# NAP1-related protein 2 (VIT_14s0108g00510), Vitis vinifera

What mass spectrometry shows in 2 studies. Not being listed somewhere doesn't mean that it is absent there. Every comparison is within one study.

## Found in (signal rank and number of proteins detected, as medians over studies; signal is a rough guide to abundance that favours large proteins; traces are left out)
- berry mesocarp; no. 860 of 1400 (1 study)
- leaf (Vitis vinifera with Grapevine red blotch virus); no. 1600 of 3000 (1 study)
- leaf; no. 1700 of 2900 (1 study)
- leaf petiole; no. 2000 of 3900 (1 study)

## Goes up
- berry mesocarp of Niagara Rosada grapevine | post-veraison vs veraison | 2.1x (n=3)

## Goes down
- berry mesocarp of Niagara Rosada grapevine | veraison vs pre-veraison | 1.8x (n=3)